**Glycine max LOC100802271, Pyruvate kinase [I1LZE1]**

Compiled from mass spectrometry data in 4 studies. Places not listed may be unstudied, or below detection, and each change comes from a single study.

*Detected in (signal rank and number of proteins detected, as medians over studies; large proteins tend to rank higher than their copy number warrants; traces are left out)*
• root  #200 of 5500 (1 study)
• radicle  #420 of 3100 (1 study)
• leaf  #740 of 7200 (1 study)
• alternative protein food  #780 of 4300 (1 study)